Title: Oryza sativa TRS120 – Trafficking protein particle complex II-specific subunit 120 homolog

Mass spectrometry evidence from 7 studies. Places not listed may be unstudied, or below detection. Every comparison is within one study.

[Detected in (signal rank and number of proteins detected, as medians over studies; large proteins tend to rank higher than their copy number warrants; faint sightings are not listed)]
- leaf (Oryza sativa with Magnaporthe oryzae)  #510 of 2300 (1 study)
- leaf  #2200 of 6800 (4 studies, 1100 to 2700)
- shoot  #2100 of 4300 (1 study)
- shoot (Oryza sativa with Rhizoctonia solani)  #2500 of 4300 (1 study)
- seedling  #2500 of 4200 (1 study)
- seed  #3600 of 6000 (1 study)

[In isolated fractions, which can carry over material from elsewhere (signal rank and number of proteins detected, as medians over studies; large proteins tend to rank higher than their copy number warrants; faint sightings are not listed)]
- leaf sheath, plasma membrane  #110 of 1900 (1 study)

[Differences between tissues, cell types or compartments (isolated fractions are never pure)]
- seed vs leaf — Oryza sativa — 2.5× lower (n=3)